== TCDM_06272 (2-hydroxy-3-oxopropionate reductase) in Trypanosoma cruzi ==

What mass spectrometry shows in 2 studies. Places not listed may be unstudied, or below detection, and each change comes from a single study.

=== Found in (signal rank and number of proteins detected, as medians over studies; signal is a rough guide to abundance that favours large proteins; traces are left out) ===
cultured cells [#170 of 3400 (2 studies, 120 to 220)]
cultured cells (Trypanosoma cruzi with Rattus norvegicus) [#440 of 3100 (1 study)]

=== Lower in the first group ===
amastigotes vs epimastigotes — Trypanosoma cruzi Sylvio X10 amastigotes purified from infected H9-C2 cardiomyocyte cultures vs Trypanosoma cruzi Sylvio X10 epimastigotes from axenic culture — 2-fold (n=4)